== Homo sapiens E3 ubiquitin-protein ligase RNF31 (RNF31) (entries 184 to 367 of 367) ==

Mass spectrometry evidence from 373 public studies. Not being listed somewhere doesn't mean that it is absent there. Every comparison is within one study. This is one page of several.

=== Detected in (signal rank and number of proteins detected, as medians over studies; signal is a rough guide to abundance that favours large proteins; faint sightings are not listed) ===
* SUM159PT cells | rank 3900 of 6400 (3 studies, 3400 to 4300)
* LNCaP AI cells | rank 4000 of 6700 (1 study)
* KBM-7 cells | rank 4200 of 7500 (1 study)
* Ramos cells | rank 4000 of 6700 (2 studies, 3700 to 4300)
* HUVEC | rank 4200 of 7500 (4 studies, 3100 to 5000)
* leukemic stem/progenitor cells | rank 4400 of 7800 (1 study)
* T47D cells | rank 3800 of 5800 (2 studies, 3100 to 4400)
* colorectal tumor | rank 4900 of 10000 (1 study)
* iPSC-derived neurons | rank 4500 of 8200 (2 studies, 4300 to 4700)
* induced pluripotent stem cells | rank 4400 of 8000 (6 studies, 2500 to 5700)
* HEK293 Flp-In cells | rank 4600 of 8400 (1 study)
* CD4+ T cells | rank 4400 of 7700 (2 studies, 3500 to 5200)
* monocyte-derived macrophages | rank 3800 of 5800 (2 studies, 3600 to 4000)
* NCI-H1568 cells | rank 4200 of 7200 (1 study)
* KM12C cells | rank 4100 of 6800 (1 study)
* LM3 cells | rank 3600 of 5300 (1 study)
* GP2d cells | rank 4100 of 6700 (1 study)
* Jurkat cells | rank 4400 of 7600 (6 studies, 1500 to 5600)
* glioblastoma cells | rank 4300 of 7200 (3 studies, 3800 to 5000)
* luminal progenitor cells | rank 3900 of 5800 (1 study)
* hTERT RPE-1 cells | rank 4500 of 7800 (2 studies, 4100 to 4800)
* VCaP cells | rank 4300 of 7100 (1 study)
* brain microvascular endothelial cells | rank 4100 of 6500 (2 studies, 3600 to 4600)
* SNU-C5 cells (Homo sapiens with Escherichia coli) | rank 4800 of 9100 (1 study)
* SNU-C5 cells | rank 4500 of 8000 (1 study)
* iPSC-derived neuronal cells | rank 4500 of 7600 (1 study)
* Ishikawa cells | rank 4200 of 6800 (1 study)
* vertebra bone marrow | rank 3800 of 5400 (1 study)
* cancer-associated fibroblasts | rank 4200 of 6700 (2 studies, 3800 to 4600)
* ME-1 cells | rank 3900 of 5800 (1 study)
* liver spheroids | rank 3900 of 5900 (1 study)
* left ventricle | rank 4200 of 6700 (2 studies)
* Huh7 cells | rank 4500 of 7800 (6 studies, 3400 to 5300)
* MDA-MB-231-LM2 cells | rank 3900 of 5600 (1 study)
* jejunal enteroids | rank 4200 of 6700 (1 study)
* choroid plexus organoids | rank 4100 of 6300 (1 study)
* HPAC cells | rank 4100 of 6100 (1 study)
* NB1 cells | rank 4800 of 8300 (2 studies, 4200 to 5400)
* LS174T cells | rank 4000 of 6000 (1 study)
* SW620 cells | rank 4300 of 6800 (1 study)
* K562 cells | rank 4700 of 7900 (4 studies, 1900 to 5100)
* HFFF2 cells | rank 4300 of 6700 (1 study)
* transplanted colon organoids | rank 4400 of 6700 (1 study)
* cultured cancer cells | rank 4900 of 8300 (1 study)
* differentiated neural progenitor cells | rank 4100 of 5900 (1 study)
* LM2 cells | rank 4600 of 7400 (1 study)
* A549-ACE2 cells (Homo sapiens with Severe acute respiratory syndrome coronavirus 2) | rank 4300 of 6300 (1 study)
* ARPE-19 cells | rank 4900 of 8300 (1 study)
* NCI-H2030 cells | rank 4200 of 6200 (1 study)
* MCF10A cells | rank 4600 of 7400 (3 studies, 4500 to 5100)
* articular chondrocytes | rank 4600 of 7200 (1 study)
* jejunal mucosa | rank 4300 of 6400 (1 study)
* white matter | rank 4500 of 6900 (1 study)
* LP-1 cells | rank 4900 of 8100 (1 study)
* iPSC-derived astrocytes | rank 4500 of 6900 (2 studies, 4300 to 4700)
* SaOS-2 cells | rank 4500 of 7000 (1 study)
* iPSC-derived midbrain progenitor cells | rank 4400 of 6700 (1 study)
* Flp-In T-REx 293 cells | rank 5000 of 8300 (1 study)
* iPSC-derived astrocytes (Homo sapiens with JC polyomavirus) | rank 4700 of 7600 (1 study)
* iPSC-derived cardiomyocytes | rank 5100 of 8800 (2 studies, 4200 to 6000)
* kidney | rank 4400 of 6400 (1 study)
* embryonic stem cells | rank 5300 of 9300 (2 studies, 4100 to 6400)
* SW480 cells | rank 4600 of 7200 (2 studies, 3300 to 6000)
* osteosarcoma cells | rank 4700 of 7100 (1 study)
* skin tumor | rank 4500 of 6500 (1 study)
* A549-ACE2 cells | rank 4400 of 6300 (1 study)
* KM12SM cells | rank 4600 of 6700 (1 study)
* HMC3 cells | rank 5100 of 8200 (1 study)
* MEL202 R625G-DEG cells | rank 5000 of 7900 (1 study)
* IMR-90 cells | rank 4900 of 7500 (1 study)
* breast | rank 4800 of 7300 (1 study)
* PANC-1 cells | rank 5200 of 8400 (1 study)
* liver metastasis | rank 4800 of 7000 (1 study)
* MIA PaCa-2 cells | rank 5000 of 7800 (2 studies, 4300 to 5700)
* OPM-2 cells | rank 5200 of 8100 (1 study)
* HAP1 cells | rank 5000 of 7400 (2 studies, 4200 to 5900)
* trophectoderm-like cells | rank 5500 of 8600 (1 study)
* HMy2.C1R cells | rank 5200 of 7700 (1 study)
* iPSC-derived dopaminergic neurons | rank 5500 of 8800 (1 study)
* Merkel cell carcinoma xenograft tumor (Homo sapiens with Mus musculus) | rank 6100 of 11000 (1 study)
* U937 cells | rank 5100 of 7300 (1 study)
* HEK293T cells | rank 6000 of 9600 (3 studies, 4900 to 6900)

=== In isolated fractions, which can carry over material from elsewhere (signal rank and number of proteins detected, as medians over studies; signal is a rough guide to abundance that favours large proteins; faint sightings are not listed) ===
* angular gyrus, sarkosyl-insoluble fraction | rank 1100 of 7500 (1 study)

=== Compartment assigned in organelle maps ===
* cytosol | U2OS cells, HEK293 cells, SGBS adipocytes, SGBS preadipocytes, iNeurons, CFBE41o- cells

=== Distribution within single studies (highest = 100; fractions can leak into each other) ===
* SK-BR-3 cells 100, HCC70 cells 84, HCC1937 cells 79, LCC2 cells 69, down to HCC1569 cells 53
* HCC1937 cells 100, SUM185PE cells 97, MDA-MB-231 cells 74, MDA-MB-453 cells 69, down to HCC1599 cells 45
* induced pluripotent stem cells 100, HT-29 cells 69, RKO cells 56
* COR-L24 cells 100, TT cells 46, SU.86.86 cells 16, KYSE-270 cells 7
* RPE1 cells 100, U2OS cells 89, HCT116 cells 84, HEK293T cells 35
* HepG2 cells 100, HLF cells 44, HLE cells 40, Hep3B cells 39, down to PLC/PRF/5 cells 8
* SW1990 cells 100, HPAC cells 48, MIA PaCa-2 cells 36, Panc 10.05 cells 25, down to PANC-1 cells 21

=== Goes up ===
* RTCB knockout vs non-targeting control, both pre-treated with interferon alpha — human A549 lung adenocarcinoma cells pre-treated with interferon alpha — quantified only in RTCB KO (n=4)
* wild-type IFN-beta 10x vs mock — human A549 lung epithelial cells carrying an ISG15-promoter Renilla reporter (AIR cells) — 1.6× (n=3)
* IFN-beta deltaS13 1x vs mock — human A549 lung epithelial cells carrying an ISG15-promoter Renilla reporter (AIR cells) — 1.6× (n=3)
* IFN-beta deltaS13 10x vs mock — human A549 lung epithelial cells carrying an ISG15-promoter Renilla reporter (AIR cells) — 1.8× (n=3)
* SARS-CoV-2 infection (24 h) vs mock — human Calu-3 cells — 1.3× (n=3)
* ancestral SARS-CoV-2 (3 days) vs UV-inactivated ancestral virus — human Calu-3 lung adenocarcinoma cells — 1.3× (n=3)
* ancestral SARS-CoV-2 (7 days) vs UV-inactivated ancestral virus — human Calu-3 lung adenocarcinoma cells — 1.3× (n=3)
* ancestral SARS-CoV-2 (7 days) vs not infected — human Calu-3 lung adenocarcinoma cells — 1.4× (n=3)
* alpha variant SARS-CoV-2 (7 days) vs not infected — human Calu-3 lung adenocarcinoma cells — 1.4× (n=3)
* 60 days of differentiation vs undifferentiated stem cells — human neocortex-derived neuroepithelial stem cell cultures — 2.5× (n=3)
* 90 days of differentiation vs undifferentiated stem cells — human neocortex-derived neuroepithelial stem cell cultures — 2× (n=3)
* 120 days of differentiation vs undifferentiated stem cells — human neocortex-derived neuroepithelial stem cell cultures — 3× (n=2)
* embryoid body differentiation vs undifferentiated stem cells — embryoid bodies differentiated from human HS980 embryonic stem cells vs human HS980 embryonic stem cells — 1.3× (n=3)
* DRESS vs healthy skin — pan-cytokeratin-positive keratinocytes laser-microdissected from FFPE skin biopsies of people — 1.6× (n=5)
* day 60 vs day 5 of maturation, wild type — human iPSC-derived cardiomyocytes — 2.9× (n=3)
* passage 0 vs day 17 of differentiation — human induced pluripotent stem cells differentiated into keratinocytes in culture — 1.7× (n=5)
* chronic BRAF-inhibitor resistant vs parental, both DMSO-treated — human K029A melanoma cells — 1.3× (n=3)
* differentiation day 4 (96 h) vs proliferating myoblasts (day -1) — immortalized human KM155C25 skeletal muscle satellite cells — 1.4× (n=3)
* hepatocellular carcinoma tumor vs adjacent non-tumor tissue — liver tissue from patients with hepatocellular carcinoma — 1.7× (n=124)
* IGF1 supplementation vs none, day 3 of differentiation — primary human myotubes differentiated in culture from skeletal muscle myoblasts in serum-free medium — 2.5× (n=4)
* PC3 prostate cancer cells vs benign RWPE-1 cells, both in MEM — human PC3 prostate cancer cells vs human RWPE-1 benign prostate epithelial cells — 2.3× (n=3)
* day 8 vs day 0 of neuronal induction, 2D culture — human ReNcell neural stem cells differentiated into neurons — 1.9× (n=2)
* day 18 vs day 0 of neuronal induction, 2D culture — human ReNcell neural stem cells differentiated into neurons — 1.4× (n=2)
* IFNγ priming vs no priming, both infected with EPEC-0 for 2 h — human SNU-C5 colorectal cancer cells — 1.3× (n=2)
* IFNγ priming vs no priming, both infected with EPEC-1 for 2 h — human SNU-C5 colorectal cancer cells — 1.4× (n=2)

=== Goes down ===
* CR-1-31-B (10 nM, 36 h) vs DMSO — human A375 melanoma cells — 1.6× (n=4)
* cortical organoids (BrainPhys medium) vs undifferentiated iPSCs — 10-week cortical organoids differentiated from human induced pluripotent stem cells vs human induced pluripotent stem cells (UCLiOO017-A-1 line) — 2.4× (n=3)
* rosiglitazone vs solvent control — adipocytes differentiated in culture from stromal vascular fraction cells of human subcutaneous adipose tissue — 1.5× (n=7)
* KRAS G13D vs wild-type KRAS expression — human HEK293 Flp-In T-REx cells with tetracycline-induced KRAS-APEX2 fusion — 1.7× (n=3)
* day 4 of differentiation vs day 0 iPSCs — human Ff-I01 iPSCs differentiated into hepatocyte-like cells in 2D culture — 1.7× (n=2)
* day 7 of differentiation vs day 0 iPSCs — human Ff-I01 iPSCs differentiated into hepatocyte-like cells in 2D culture — 2× (n=3)
* day 9 of differentiation vs day 0 iPSCs — human Ff-I01 iPSCs differentiated into hepatocyte-like cells in 2D culture — 1.9× (n=3)
* day 11 of differentiation vs day 0 iPSCs — human Ff-I01 iPSCs differentiated into hepatocyte-like cells in 2D culture — 1.8× (n=3); this study has 2 more such comparisons
* CDS2 knockout vs control sgRNA — human K562 leukemia cells — 1.6× (n=4)
* tamoxifen-resistant (TAMR) vs parental, both serum-starved and unstimulated — human MCF7 breast cancer cells — 1.9× (n=3)
* palbociclib (7 days) vs DMSO — serum-free culture medium of human MDA-MB-231 breast cancer cells — 1.5× (n=3)
* 5 uM brequinar (7 days) vs DMSO — human PaTu-8902 pancreatic cancer cells — 1.5× (n=3)
* JNJ-64619178 plus indisulam (96 h) vs DMSO — human PSN1 pancreatic cancer cells — 1.5× (n=8)
* chronic vs acute stimulation at day 6 — in vitro stimulated primary human T cells — 2.4× (n=3)
* TBXT-inhibiting DARPin D4 vs control DARPin E3_5, both with non-targeting sgRNA — human UM-Chor1 chordoma cells expressing Cas9 — 1.6× (n=3)

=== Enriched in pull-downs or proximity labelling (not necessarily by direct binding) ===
* Ub-ADPr probe pull-down vs Ub75 control probe, without H2O2 — streptavidin pull-downs of biotinylated ubiquitin probes from human cell lysate — quantified only in Ub-ADPr no H2O2 (n=3)
* ubiquitin bait vs empty beads — affinity enrichments from human HEK293 cell extracts — quantified only in Ub (n=3)
* pS65-ubiquitin bait vs empty beads — affinity enrichments from human HEK293 cell extracts — quantified only in pUb (n=3)
* non-hydrolyzable pS65-ubiquitin bait vs empty beads — affinity enrichments from human HEK293 cell extracts — quantified only in nh-pUb (n=3)
* Strep-tagged ubiquitin pull-down vs empty beads — Strep-Tactin pull-downs from human HEK293T whole cell extract — quantified only in Ub wild type (n=3)
* GFP-TRIB3 pull-down vs GFP alone — anti-GFP pull-downs from human HEK293T cells transiently expressing GFP-fusion proteins — 9.9× (n=3)
* GFP-TRIB3 N-terminal deletion pull-down vs GFP alone — anti-GFP pull-downs from human HEK293T cells transiently expressing GFP-fusion proteins — 5.8× (n=3)
* GFP-TRIB3 C-terminal deletion pull-down vs GFP alone — anti-GFP pull-downs from human HEK293T cells transiently expressing GFP-fusion proteins — 11× (n=3)
* HBc-HA pull-down vs empty vector control pull-down — anti-HA pull-downs from human HepG2-NTCP cells transfected with empty vector or HA-tagged hepatitis B virus core protein — quantified only in HBc-HA (n=3)
* EV RNA-tagged pull-down vs control, 5 h co-incubation — RNA-binding protein pull-downs from human Jurkat T cells co-incubated with EVs from RBE cells — quantified only in EV RNA 5 h (n=3)
* OTULIN activity-based probe pull-down vs no-probe control — streptavidin pull-downs from ATP-depleted lysates of human Jurkat T cells — quantified only in OTULIN probe (n=4)
* biotinylated TNF pulldown vs unlabeled TNF control — TNF receptor complexes pulled down with TNF from human melanoma cells — 8.5× (n=3)
* ubiquitin bait vs empty beads — affinity enrichments from human SH-SY5Y cell extracts — quantified only in Ub (n=3)
* UltraID-wild-type HOIP vs UltraID-P2A-wild-type HOIP (free UltraID) — streptavidin pull-downs of biotinylated proteins from human T cells — 520× (n=3)
* UltraID-inactive HOIP vs UltraID-P2A-inactive HOIP (free UltraID) — streptavidin pull-downs of biotinylated proteins from human T cells — 190× (n=2)
* UltraID-wild-type HOIP vs cells without UltraID — streptavidin pull-downs of biotinylated proteins from human T cells — quantified only in UltraID-wt HOIP (n=2)

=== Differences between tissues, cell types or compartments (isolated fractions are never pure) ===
* nucleus vs cytosol, resting cells — Homo sapiens CD4+ T cells — 4.7× lower (n=3)
* membrane/organelle fraction vs cytosol, resting cells — Homo sapiens CD4+ T cells — 3.6× lower (n=3)
* foreskin fibroblasts vs H9 embryonic stem cells — Homo sapiens — 1.5× higher (n=3)
* foreskin fibroblasts vs HS980 embryonic stem cells — Homo sapiens — 1.5× higher (n=3)
* HepG2 cells vs PH5CH hepatocytes — Homo sapiens — 4.4× higher (n=3)
* HLE cells vs PH5CH hepatocytes — Homo sapiens — 1.8× higher (n=3)
* HT-29 cells vs iPSCs — Homo sapiens — 1.4× lower (n=3)
* KURAMOCHI vs NIHOVCAR3 cells — Homo sapiens — 1.6× higher (n=6)
* KURAMOCHI vs CAOV3 cells — Homo sapiens — 1.7× higher (n=6)
* RKO cells vs iPSCs — Homo sapiens — 1.8× lower (n=3)

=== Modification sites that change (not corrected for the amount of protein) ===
* S268 phosphorylation (Q96EP0): 10% serum (10 min) vs untreated — human cardiac myocytes (HCM) in culture — 28× lower (n=4)
* S383 phosphorylation (Q96EP0): 10% serum (10 min) vs untreated — human HaCaT cells — 3.1× higher (n=4)
* S383 phosphorylation (Q96EP0): Salmonella infection (30 min) vs uninfected — human HCT116 cells — 5× higher (n=3)
* S383 phosphorylation (Q96EP0): Salmonella infection (2 h) vs uninfected — human HCT116 cells — 2.8× higher (n=3)
* S383 phosphorylation (Q96EP0): Salmonella infection for 2 h vs 30 min — human HCT116 cells — 1.7× lower (n=3)
* S383 phosphorylation (Q96EP0): 10% serum (10 min) vs untreated — human ML-1 cells — 2× higher (n=4)
* S437 phosphorylation (Q96EP0): 10% serum (10 min) vs untreated — human DLD-1 cells — 16× lower (n=4)
* S437 phosphorylation (Q96EP0): MRTX1257 (24 h) vs DMSO — human NCI-H358 lung cancer cells — 1.3× higher (n=4)
* S437 phosphorylation (Q96EP0): 10% serum (10 min) vs untreated — human HaCaT cells — 4.9× lower (n=4)
* S437 phosphorylation (Q96EP0): DYRK1B-SFB overexpression (doxycycline, 36 h) vs DYRK1B control line — human RPE1 epithelial cells — 5.1× higher (n=2)
* S437 phosphorylation (Q96EP0): differentiated adipocytes (solvent) vs preadipocytes — differentiated human SGBS adipocytes at day 12 vs human SGBS preadipocytes — 2.3× higher (n=4)
* S466 phosphorylation (Q96EP0): 30 min anti-IgM stimulation vs unstimulated, both with DMSO solvent — human BL-2 Burkitt lymphoma cells — 1.4× higher (n=2)
* S466 phosphorylation (Q96EP0): CRP-XL (10 µg/ml, 5 min) vs resting — washed blood platelets from healthy adult volunteers — 1.4× higher (n=5)
* S466 phosphorylation (Q96EP0): 10% serum (10 min) vs untreated — human DLD-1 cells — 2.2× higher (n=4)
* S466 phosphorylation (Q96EP0): 10% serum (10 min) vs untreated — human HaCaT cells — 3.1× higher (n=4)
* S466 phosphorylation (Q96EP0): Salmonella infection for 2 h vs 30 min — human HCT116 cells — 2× lower (n=3)
* S466 phosphorylation (Q96EP0): glucagon vs vehicle — human hepatocellular carcinoma cells, phosphopeptide-enriched — 7.2× higher (n=4)
* S466 phosphorylation (Q96EP0): 10% serum (10 min) vs untreated — human MIA PaCa-2 cells — 2× higher (n=4)
* S466 phosphorylation (Q96EP0): 2 µM rosiglitazone vs solvent control — differentiated human SGBS adipocytes at day 12 — 3.3× higher (n=4)
* S466 phosphorylation (Q96EP0): differentiated adipocytes (solvent) vs preadipocytes — differentiated human SGBS adipocytes at day 12 vs human SGBS preadipocytes — 9.6× lower (n=4)
* S466 phosphorylation (Q96EP0): SCF (8 min) vs untreated — human skin-derived mast cells cultured from skin — 2.8× higher (n=3)
* S466 phosphorylation (Q96EP0): SCF (30 min) vs untreated — human skin-derived mast cells cultured from skin — 2.4× higher (n=3)
* S466 phosphorylation (Q96EP0): SCF (8 min) vs untreated — human skin-derived mast cells cultured from foreskin tissue — 2.8× higher (n=3)
* S466 phosphorylation (Q96EP0): SCF (30 min) vs untreated — human skin-derived mast cells cultured from foreskin tissue — 2.4× higher (n=3)
* S466 phosphorylation (Q96EP0): LB-100 (4 µM, 12 h) vs untreated — human SW-480 colorectal adenocarcinoma cells — 1.5× higher (n=4)
* T265 phosphorylation (Q96EP0): 10% serum (10 min) vs untreated — human MIA PaCa-2 cells — 46× lower (n=4)